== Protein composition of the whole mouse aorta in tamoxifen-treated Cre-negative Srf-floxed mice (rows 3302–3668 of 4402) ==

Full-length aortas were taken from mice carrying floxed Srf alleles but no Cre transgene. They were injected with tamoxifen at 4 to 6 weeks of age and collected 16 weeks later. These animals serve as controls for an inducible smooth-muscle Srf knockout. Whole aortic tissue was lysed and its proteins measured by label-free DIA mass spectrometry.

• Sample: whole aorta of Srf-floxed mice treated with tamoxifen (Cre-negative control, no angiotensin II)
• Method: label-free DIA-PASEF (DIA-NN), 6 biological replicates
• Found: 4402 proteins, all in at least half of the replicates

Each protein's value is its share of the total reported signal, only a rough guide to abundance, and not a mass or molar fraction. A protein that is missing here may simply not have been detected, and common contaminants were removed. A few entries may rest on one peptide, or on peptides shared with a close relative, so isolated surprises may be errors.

Isoform of Q6P5G6, UBX domain-containing protein 7 (Ubxn7): 22 ppm; Protein FAM234A (Fam234a): 22 ppm; Rab GTPase-binding effector protein 1 (Rabep1): 22 ppm; UDP-glucuronosyltransferase 1A7 (Ugt1a7): 22 ppm; Phosphoserine aminotransferase (Psat1): 22 ppm; Ras association domain-containing protein 2 (Rassf2): 22 ppm; Rho-related GTP-binding protein RhoB (Rhob): 22 ppm; Histone deacetylase 5 (Hdac5): 21 ppm; Phostensin (Ppp1r18): 21 ppm; Ras-related protein Rab-9A (Rab9a): 21 ppm; Alpha-amylase 1 (Amy1): 21 ppm; Rho guanine nucleotide exchange factor 40 (Arhgef40): 21 ppm; Multimerin-2 (Mmrn2): 21 ppm; Monoacylglycerol lipase ABHD6 (Abhd6): 21 ppm; Endothelial cell-selective adhesion molecule (Esam): 21 ppm; Aldo-keto reductase family 1, member B10 (aldose reductase) (Akr1b10): 21 ppm.
Large proline-rich protein BAG6 (Bag6): 21 ppm; DNA polymerase delta catalytic subunit (Pold1): 21 ppm; Dedicator of cytokinesis protein 5 (Dock5): 21 ppm; DnaJ homolog subfamily B member 1 (Dnajb1): 21 ppm; Dolichol-phosphate mannosyltransferase subunit 3 (Dpm3): 21 ppm; Kinesin-like protein KIF2A (Kif2a): 21 ppm; RIKEN cDNA 4930523C07 gene (4930523C07Rik): 21 ppm; Intraflagellar transport protein 25 homolog (Ift25): 21 ppm; E3 ubiquitin-protein ligase CHIP (Stub1): 21 ppm; Collagen type V alpha 3 chain (Col5a3): 21 ppm; Isoform of G3XA20, Glutamate receptor-interacting protein 2 (Grip2): 21 ppm; Pseudouridylate synthase 7 homolog (Pus7): 21 ppm; Serine/threonine-protein phosphatase 6 regulatory ankyrin repeat subunit B (Ankrd44): 21 ppm; Protein bicaudal D homolog 2 (Bicd2): 21 ppm; Cytosolic 5'-nucleotidase 3A (Nt5c3a): 21 ppm; Trafficking protein particle complex subunit 5 (Trappc5): 21 ppm.
Secernin-3 (Scrn3): 21 ppm; Superkiller complex protein 8 (Skic8): 21 ppm; RCC1 and BTB domain-containing protein 2 (Rcbtb2): 21 ppm; ORM1-like protein 1 (Ormdl1/Ormdl3): 21 ppm; Eosinophil peroxidase (Epx): 21 ppm; RNA-binding motif, single-stranded-interacting protein 3 (Rbms3): 21 ppm; CapZ-interacting protein (Rcsd1): 21 ppm; Ras-related protein Rab-28 (Rab28): 21 ppm; Chitinase domain-containing protein 1 (Chid1): 21 ppm; Splicing factor 3B subunit 6 (Sf3b6): 21 ppm; BRO1 domain-containing protein BROX (Brox): 21 ppm; Striatin (Strn): 21 ppm; Serine/threonine-protein kinase VRK1 (Vrk1): 21 ppm; Isoform of Q68FM7, Rho guanine nucleotide exchange factor (GEF) 11 (Arhgef11): 21 ppm; Zinc finger Ran-binding domain-containing protein 2 (Zranb2): 21 ppm; Cell cycle control protein 50A (Tmem30a): 21 ppm.
H/ACA ribonucleoprotein complex subunit 1 (Gar1): 21 ppm; Methionine adenosyltransferase 2 subunit beta (Mat2b): 21 ppm; Zinc finger protein ZPR1 (Zpr1): 21 ppm; Neutral amino acid transporter B(0) (Slc1a5): 21 ppm; Coiled-coil domain-containing protein 124 (Ccdc124): 21 ppm; Major urinary protein 18 (Mup18/Mup17/Mup6/…): 21 ppm; Protein transport protein Sec23B (Sec23b): 21 ppm; Protein NDRG3 (Ndrg3): 21 ppm; Regulator of chromosome condensation (Rcc1): 21 ppm; Disco-interacting protein 2 homolog B (Dip2b): 21 ppm; Structural maintenance of chromosomes flexible hinge domain-containing protein 1 (Smchd1): 21 ppm; DnaJ homolog subfamily C member 11 (Dnajc11): 21 ppm; ADP-sugar pyrophosphatase (Nudt5): 21 ppm; Upstream-binding protein 1 (Ubp1): 21 ppm; (E3-independent) E2 ubiquitin-conjugating enzyme UBE2O (Ube2o): 21 ppm; Tyrosine-protein kinase Mer (Mertk): 21 ppm.
Anthrax toxin receptor 1 (Antxr1): 21 ppm; Thioredoxin-related transmembrane protein 2 (Tmx2): 21 ppm; Mitogen-activated protein kinase kinase kinase kinase 4 (Map4k4): 21 ppm; UV excision repair protein RAD23 homolog B (Rad23b): 21 ppm; NADH dehydrogenase [ubiquinone] 1 alpha subcomplex subunit 11 (Ndufa11): 21 ppm; Nuclear RNA export factor 1 (Nxf1): 20 ppm; Rho guanine nucleotide exchange factor 25 (Arhgef25): 20 ppm; UV radiation resistance-associated protein (Uvrag): 20 ppm; FYVE, RhoGEF and PH domain-containing protein 4 (Fgd4): 20 ppm; Vacuolar protein sorting-associated protein 18 homolog (Vps18): 20 ppm; Nuclear receptor coactivator 5 (Ncoa5): 20 ppm; Ras GTPase-activating protein 4 (Rasa4): 20 ppm; Aldehyde dehydrogenase X, mitochondrial (Aldh1b1): 20 ppm; FERM, ARHGEF and pleckstrin domain-containing protein 1 (Farp1): 20 ppm; PDZ domain-containing protein GIPC1 (Gipc1): 20 ppm; X-ray repair cross-complementing protein 6 (Xrcc6): 20 ppm.
Kynurenine--oxoglutarate transaminase 3 (Kyat3): 20 ppm; Serine/threonine-protein phosphatase 6 regulatory subunit 3 (Ppp6r3): 20 ppm; Nuclear distribution protein nudE homolog 1 (Nde1): 20 ppm; Rho-related GTP-binding protein RhoE (Rnd3): 20 ppm; Elongation factor-like GTPase 1 (Efl1): 20 ppm; Pleiotropic regulator 1 (Plrg1): 20 ppm; TraB domain-containing protein (Trabd): 20 ppm; Nuclear pore complex protein Nup54 (Nup54): 20 ppm; Trafficking protein particle complex subunit 2 (Trappc2): 20 ppm; Fibulin-7 (Fbln7): 20 ppm; Semaphorin-3C (Sema3c): 20 ppm; Pyrroline-5-carboxylate reductase 1, mitochondrial (Pycr1): 20 ppm; WD repeat domain phosphoinositide-interacting protein 4 (Wdr45): 20 ppm; Transmembrane emp24 domain-containing protein 3 (Tmed3): 20 ppm; Kelch-like ECH-associated protein 1 (Keap1): 20 ppm; Immunoglobulin heavy variable 1-31 (Ighv1-31): 20 ppm.
Eukaryotic translation elongation factor 1 epsilon-1 (Eef1e1): 20 ppm; Protein MTSS 1 (Mtss1): 20 ppm; Phospholipid-transporting ATPase ABCA3 (Abca3): 20 ppm; Rho GTPase-activating protein 5 (Arhgap5): 20 ppm; Zinc finger E-box-binding homeobox 2 (Zeb2): 20 ppm; Intermembrane lipid transfer protein VPS13A (Vps13a): 20 ppm; Galectin-3-binding protein (Lgals3bp): 20 ppm; Pirin (Pir): 20 ppm; Netrin-4 (Ntn4): 20 ppm; Anaphase-promoting complex subunit 7 (Anapc7): 20 ppm; Protein PRRC2A (Prrc2a): 20 ppm; Vesicle transport protein GOT1B (Golt1b): 20 ppm; Cohesin subunit SA-2 (Stag2): 20 ppm; Serine/threonine-protein phosphatase PGAM5, mitochondrial (Pgam5): 20 ppm; Protein archease (Zbtb8os): 20 ppm; Carboxypeptidase B2 (Cpb2): 20 ppm.
Cyclin-K (Ccnk): 19 ppm; CGG triplet repeat-binding protein 1 (Cggbp1): 19 ppm; Protein S100-A16 (S100a16): 19 ppm; Large ribosomal subunit protein eL43 (Rpl37a): 19 ppm; Casein kinase II subunit alpha' (Csnk2a2): 19 ppm; Glycogen phosphorylase, liver form (Pygl): 19 ppm; Mitochondrial import inner membrane translocase subunit Tim10 (Timm10): 19 ppm; Insulin-like growth factor-binding protein 4 (Igfbp4): 19 ppm; Immunoglobulin kappa chain variable 8-27 (Igkv6-23): 19 ppm; Beta-mannosidase (Manba): 19 ppm; Podocalyxin (Podxl): 19 ppm; Kinesin-like protein KIF1A (Kif1a): 19 ppm; Ubiquitin carboxyl-terminal hydrolase 7 (Usp7): 19 ppm; Splicing factor 3A subunit 2 (Sf3a2): 19 ppm; Leucine repeat adapter protein 25 (Fam89b): 19 ppm; Inactive carboxypeptidase-like protein X2 (Cpxm2): 19 ppm.
Anoctamin-1 (Ano1): 19 ppm; Glucose 1,6-bisphosphate synthase (Pgm2l1): 19 ppm; Cdc42 effector protein 5 (Cdc42ep5): 19 ppm; Translational activator of cytochrome c oxidase 1 (Taco1): 19 ppm; Phosphoribosyl pyrophosphate synthase-associated protein 2 (Prpsap2): 19 ppm; EEF1A lysine methyltransferase 2 (Eef1akmt2): 19 ppm; Aldehyde dehydrogenase family 16 member A1 (Aldh16a1): 19 ppm; 5-phosphohydroxy-L-lysine phospho-lyase (Phykpl): 19 ppm; Dedicator of cytokinesis protein 6 (Dock6): 19 ppm; Exosome complex exonuclease RRP44 (Dis3): 19 ppm; Sorting nexin-33 (Snx33): 19 ppm; Large ribosomal subunit protein P1 (Rplp1): 19 ppm; Clustered mitochondria protein homolog (Cluh): 19 ppm; 5'-3' exoribonuclease 1 (Xrn1): 19 ppm; Exportin-5 (Xpo5): 19 ppm; F-box-like/WD repeat-containing protein TBL1XR1 (Tbl1xr1): 19 ppm.
ATP-binding cassette sub-family A member 6 (Abca6): 19 ppm; Stromal cell-derived factor 1 (Cxcl12): 19 ppm; Wilms tumor protein 1-interacting protein (Wtip): 19 ppm; MICOS complex subunit Mic25 (Chchd6): 19 ppm; Protein GOLM2 (Golm2): 19 ppm; Proline-, glutamic acid- and leucine-rich protein 1 (Pelp1): 19 ppm; Ras-related protein M-Ras (Mras): 19 ppm; Phospholipid transfer protein (Pltp): 19 ppm; Kinesin light chain 2 (Klc2): 19 ppm; Vesicle-associated membrane protein 3 (Vamp3/Vamp2): 19 ppm; U6 snRNA-associated Sm-like protein LSm4 (Lsm4): 19 ppm; Bis(5'-adenosyl)-triphosphatase enpp4 (Enpp4): 19 ppm; Plasma kallikrein (Klkb1): 19 ppm; Tubulin-specific chaperone E (Tbce): 19 ppm; Pinin (Pnn): 19 ppm; Aminoacyl tRNA synthase complex-interacting multifunctional protein 1 (Aimp1): 19 ppm.
Myb-binding protein 1A (Mybbp1a): 19 ppm; Peptidyl-prolyl cis-trans isomerase E (Ppie): 19 ppm; Polypeptide N-acetylgalactosaminyltransferase 16 (Galnt16): 19 ppm; Syntaxin-5 (Stx5): 19 ppm; Tissue alpha-L-fucosidase (Fuca1): 19 ppm; Ubiquitin-like modifier-activating enzyme 6 (Uba6): 19 ppm; Procollagen-lysine,2-oxoglutarate 5-dioxygenase 2 (Plod2): 19 ppm; Membralin (Tmem259): 19 ppm; TBC1 domain family member 5 (Tbc1d5): 18 ppm; Pleckstrin homology-like domain family A member 3 (Phlda3): 18 ppm; Alpha-ketoglutarate-dependent dioxygenase FTO (Fto): 18 ppm; Triacylglycerol hydrolase DDHD2 (Ddhd2): 18 ppm; Bifunctional polynucleotide phosphatase/kinase (Pnkp): 18 ppm; Vitamin K-dependent gamma-carboxylase (Ggcx): 18 ppm; Platelet endothelial aggregation receptor 1 (Pear1): 18 ppm; Rabenosyn-5 (Rbsn): 18 ppm.
Hyccin (Hycc1): 18 ppm; Exosome RNA helicase MTR4 (Mtrex): 18 ppm; E3 ubiquitin-protein ligase UBR3 (Ubr3): 18 ppm; Fibronectin type III domain-containing protein 3B (Fndc3b): 18 ppm; Histone H2B type 2-E (H2bc21/H2bc26/H2bu2): 18 ppm; Immunoglobulin lambda constant 1 (Iglc1): 18 ppm; Exosome complex component CSL4 (Exosc1): 18 ppm; Hepcidin (Hamp): 18 ppm; Cathepsin F (Ctsf): 18 ppm; WD repeat and FYVE domain-containing protein 2 (Wdfy2): 18 ppm; Phosphatidylglycerophosphatase and protein-tyrosine phosphatase 1 (Ptpmt1): 18 ppm; Nuclear pore complex protein Nup160 (Nup160): 18 ppm; D-beta-hydroxybutyrate dehydrogenase, mitochondrial (Bdh1): 18 ppm; Serine/threonine-protein phosphatase 2A 55 kDa regulatory subunit B delta isoform (Ppp2r2d): 18 ppm; UPF0461 protein C5orf24 homolog (Q80X32): 18 ppm; Secernin-2 (Scrn2): 18 ppm.
Protein PRRC2C (Prrc2c): 18 ppm; Eukaryotic translation initiation factor 3 subunit M (Eif3m): 18 ppm; H/ACA ribonucleoprotein complex subunit 3 (Nop10): 18 ppm; mRNA decay activator protein ZFP36L2 (Zfp36l2): 18 ppm; Centrin-2 (Cetn2): 18 ppm; CD5 antigen-like (Cd5l): 18 ppm; FK506-binding protein 15 (Fkbp15): 18 ppm; Platelet-activating factor acetylhydrolase IB subunit alpha1 (Pafah1b3): 18 ppm; Sushi-repeat-containing protein SRPX (Srpx): 18 ppm; Cullin-4B (Cul4b): 18 ppm; Hormone-sensitive lipase (Lipe): 18 ppm; Protein disulfide isomerase Creld2 (Creld2): 18 ppm; CDKN2A-interacting protein (Cdkn2aip): 18 ppm; RNA-binding protein Musashi homolog 2 (Msi2): 18 ppm; Disks large homolog 3 (Dlg3): 18 ppm; Large neutral amino acids transporter small subunit 1 (Slc7a5): 18 ppm.
NADPH:adrenodoxin oxidoreductase, mitochondrial (Fdxr): 18 ppm; WASH complex subunit 5 (Washc5): 18 ppm; Coiled-coil domain-containing protein 83 (Ccdc83): 18 ppm; Golgi-associated PDZ and coiled-coil motif-containing protein (Gopc): 18 ppm; Myomesin-3 (Myom3): 18 ppm; Selenoprotein M (Selenom): 18 ppm; Polycomb complex protein BMI-1 (Bmi1): 18 ppm; Ras-related protein Rab-34 (Rab34): 18 ppm; Partitioning defective 3 homolog (Pard3): 18 ppm; Serine/threonine-protein kinase Nek4 (Nek4): 18 ppm; Protein LSM12 (Lsm12): 18 ppm; Tropomodulin-2 (Tmod2): 18 ppm; Src kinase-associated phosphoprotein 2 (Skap2): 18 ppm; Ribonucleoprotein PTB-binding 1 (Raver1): 18 ppm; Bcl-2-like protein 1 (Bcl2l1): 18 ppm; ATP-binding cassette sub-family A member 9 (Abca9): 18 ppm.
Exosome complex component MTR3 (Exosc6): 18 ppm; Guanine nucleotide-binding protein G(I)/G(S)/G(O) subunit gamma-5 (Gng5): 18 ppm; Dol-P-Man:Man(5)GlcNAc(2)-PP-Dol alpha-1,3-mannosyltransferase (Alg3): 18 ppm; F-BAR and double SH3 domains protein 2 (Fchsd2): 18 ppm; Tetratricopeptide repeat protein 28 (Ttc28): 18 ppm; Protein phosphatase 1 regulatory subunit 21 (Ppp1r21): 18 ppm; Tetratricopeptide repeat protein 23-like (Ttc23l): 18 ppm; Peroxisomal trans-2-enoyl-CoA reductase (Pecr): 18 ppm; Iron-sulfur cluster assembly 2 homolog, mitochondrial (Isca2): 17 ppm; Mitogen-activated protein kinase kinase kinase 5 (Map3k5): 17 ppm; Pro-cathepsin H (Ctsh): 17 ppm; Heme oxygenase 1 (Hmox1): 17 ppm; Bridging integrator 2 (Bin2): 17 ppm; Voltage-dependent calcium channel subunit alpha-2/delta-2 (Cacna2d2): 17 ppm; UDP-glucose 4-epimerase (Gale): 17 ppm; Tumor necrosis factor receptor type 1-associated DEATH domain protein (Tradd): 17 ppm.
Cadherin-11 (Cdh11): 17 ppm; P2X purinoceptor 5 (P2rx5): 17 ppm; Copper chaperone for superoxide dismutase (Ccs): 17 ppm; Immunity-related GTPase family Q protein (Irgq): 17 ppm; Regulatory-associated protein of mTOR (Rptor): 17 ppm; 1-acyl-sn-glycerol-3-phosphate acyltransferase delta (Agpat4): 17 ppm; Polymerase delta-interacting protein 2 (Poldip2): 17 ppm; Mitochondrial import inner membrane translocase subunit TIM16 (Pam16): 17 ppm; Tubulin-specific chaperone C (Tbcc): 17 ppm; Alpha-synuclein (Snca): 17 ppm; Girdin (Ccdc88a): 17 ppm; Angio-associated migratory protein (Aamp): 17 ppm; Protein VAC14 homolog (Vac14): 17 ppm; Golgi phosphoprotein 3 (Golph3): 17 ppm; 26S proteasome non-ATPase regulatory subunit 10 (Psmd10): 17 ppm; Histone acetyltransferase KAT5 (Kat5): 17 ppm.
Probable glutathione peroxidase 8 (Gpx8): 17 ppm; Phosphatidylinositol-3-phosphate phosphatase MTMR1 (Mtmr1): 17 ppm; Retinol-binding protein 4 (Rbp4): 17 ppm; Atlastin-2 (Atl2): 17 ppm; Nuclear respiratory factor 1 (Nrf1): 17 ppm; Regulator of microtubule dynamics protein 1 (Rmdn1): 17 ppm; U2 small nuclear ribonucleoprotein B'' (Snrpb2): 17 ppm; WD repeat domain phosphoinositide-interacting protein 3 (Wdr45b): 17 ppm; Pleckstrin homology domain-containing family A member 1 (Plekha1): 17 ppm; E3 ubiquitin-protein ligase listerin (Ltn1): 17 ppm; ATP-binding cassette sub-family F member 3 (Abcf3): 17 ppm; Chondroitin sulfate N-acetylgalactosaminyltransferase 2 (Csgalnact2): 17 ppm; DNA repair endonuclease XPF (Ercc4): 17 ppm; Golgi-resident adenosine 3',5'-bisphosphate 3'-phosphatase (Bpnt2): 17 ppm; Complement C1q tumor necrosis factor-related protein 2 (C1qtnf2): 17 ppm; STE20/SPS1-related proline-alanine-rich protein kinase (Stk39): 17 ppm.
Endoglin (Eng): 17 ppm; Nuclear factor 1 X-type (Nfix): 17 ppm; Protein argonaute-1 (Ago1): 17 ppm; Copper-transporting ATPase 2 (Atp7b): 17 ppm; Cyclin-dependent kinase 4 (Cdk4): 17 ppm; Hydroxyacid-oxoacid transhydrogenase, mitochondrial (Adhfe1): 17 ppm; Exocyst complex component 3 (Exoc3): 17 ppm; Exosome complex component RRP40 (Exosc3): 17 ppm; Triokinase/FMN cyclase (Tkfc): 17 ppm; Recombining binding protein suppressor of hairless (Rbpj): 17 ppm; 45 kDa calcium-binding protein (Sdf4): 16 ppm; Interferon-inducible GTPase 1 (Iigp1): 16 ppm; Cartilage oligomeric matrix protein (Comp): 16 ppm; NFU1 iron-sulfur cluster scaffold homolog, mitochondrial (Nfu1): 16 ppm; SID1 transmembrane family member 2 (Sidt2): 16 ppm; Vitamin K-dependent protein S (Pros1): 16 ppm.
Formylglycine-generating enzyme (Sumf1): 16 ppm; Coagulation factor V (F5): 16 ppm; mRNA-decapping enzyme 1A (Dcp1a): 16 ppm; CWF19-like protein 2 (Cwf19l2): 16 ppm; Protein FAM118A (Fam118a): 16 ppm; Kinesin-like protein KIF9 (Kif9): 16 ppm; Gap junction alpha-5 protein (Gja5): 16 ppm; ATP-binding cassette sub-family F member 2 (Abcf2): 16 ppm; Ubiquitin carboxyl-terminal hydrolase 47 (Usp47): 16 ppm; Neprilysin (Mme): 16 ppm; Gem-associated protein 5 (Gemin5): 16 ppm; Guanine nucleotide-binding protein G(I)/G(S)/G(O) subunit gamma-10 (Gng10): 16 ppm; SLAIN motif-containing protein 2 (Slain2): 16 ppm; Glutathione S-transferase theta-2 (Gstt2): 16 ppm; PDZ domain-containing protein 8 (Pdzd8): 16 ppm; RNA cytidine acetyltransferase (Nat10): 16 ppm.
Oxysterol-binding protein-related protein 11 (Osbpl11): 16 ppm; CBY1-interacting BAR domain-containing protein 1 (Cibar1): 16 ppm; Conserved oligomeric Golgi complex subunit 5 (Cog5): 16 ppm; Serine/threonine-protein kinase TAO3 (Taok3): 16 ppm; Conserved oligomeric Golgi complex subunit 3 (Cog3): 16 ppm; Neuroblastoma-amplified sequence (Nbas): 16 ppm; N-acylglucosamine 2-epimerase (Renbp): 16 ppm; U6 snRNA-associated Sm-like protein LSm8 (Lsm8): 16 ppm; Guanine nucleotide-binding protein G(I)/G(S)/G(O) subunit gamma-11 (Gng11): 16 ppm; Complement factor H-related 2 (Cfhr2): 16 ppm; Transmembrane emp24 domain-containing protein 1 (Tmed1): 16 ppm; Endoplasmic reticulum lectin 1 (Erlec1): 16 ppm; Putative RNA-binding protein Luc7-like 1 (Luc7l): 16 ppm; Hdc homolog, cell cycle regulator (Heca): 16 ppm; Anthrax toxin receptor 2 (Antxr2): 16 ppm; Charged multivesicular body protein 4c (Chmp4c): 16 ppm.
Vesicle-associated membrane protein 5 (Vamp5): 16 ppm; ADP-ribose glycohydrolase OARD1 (Oard1): 16 ppm; CD59A glycoprotein (Cd59a): 16 ppm; Large ribosomal subunit protein eL28 (Rpl28): 16 ppm; Acyl-CoA 6-desaturase (Fads2): 16 ppm; DDB1- and CUL4-associated factor 7 (Dcaf7): 16 ppm; General transcription factor 3C polypeptide 4 (Gtf3c4): 16 ppm; Myotubularin-related protein 12 (Mtmr12): 16 ppm; Dual specificity mitogen-activated protein kinase kinase 6 (Map2k6): 16 ppm; Protein S100-A11 (S100a11): 16 ppm; Ubiquitin carboxyl-terminal hydrolase 8 (Usp8): 16 ppm; Myosin-4 (Myh4): 16 ppm; Disks large homolog 2 (Dlg2): 16 ppm; Formin-binding protein 1 (Fnbp1): 16 ppm; Formin-like protein 2 (Fmnl2): 16 ppm; Ubiquitin carboxyl-terminal hydrolase 12 (Usp12): 16 ppm.
Semaphorin-3B (Sema3b): 16 ppm; AFG1-like ATPase (Afg1l): 16 ppm; Ankyrin repeat domain-containing protein 17 (Ankrd17): 16 ppm; Transcription elongation factor SPT6 (Supt6h): 16 ppm; Caspase-8 (Casp8): 16 ppm; Protein transport protein Sec24A (Sec24a): 16 ppm; FHF complex subunit HOOK interacting protein 2A (Fhip2a): 15 ppm; Glycylpeptide N-tetradecanoyltransferase 1 (Nmt1): 15 ppm; Diacylglycerol lipase-beta (Daglb): 15 ppm; Tripartite motif-containing 12C (Trim12c): 15 ppm; Thrombomodulin (Thbd): 15 ppm; Receptor-interacting serine/threonine-protein kinase 1 (Ripk1): 15 ppm; Interferon-induced very large GTPase 1 (Gvin1): 15 ppm; Cerebral cavernous malformations protein 2 homolog (Ccm2): 15 ppm; THO complex subunit 1 (Thoc1): 15 ppm; CLIP-associating protein 1 (Clasp1): 15 ppm.
Atrial natriuretic peptide receptor 2 (Npr2): 15 ppm; Proteasome activator complex subunit 3 (Psme3): 15 ppm; N-acetylglucosamine-6-phosphate deacetylase (Amdhd2): 15 ppm; Ubiquitin-conjugating enzyme E2 H (Ube2h): 15 ppm; ADP-ribosylation factor-like protein 6 (Arl6): 15 ppm; Gamma-aminobutyric acid receptor-associated protein-like 1 (Gabarapl1): 15 ppm; FHF complex subunit HOOK-interacting protein 2B (Fhip2b): 15 ppm; Double-strand-break repair protein rad21 homolog (Rad21): 15 ppm; Raftlin-2 (Rftn2): 15 ppm; Monocarboxylate transporter 4 (Slc16a3): 15 ppm; DISP complex protein LRCH3 (Lrch3): 15 ppm; Tetratricopeptide repeat protein 1 (Ttc1): 15 ppm; Golgin subfamily A member 4 (Golga4): 15 ppm; Cyclin-dependent kinase 4 inhibitor C (Cdkn2c): 15 ppm; Protein O-glucosyltransferase 2 (Poglut2): 15 ppm.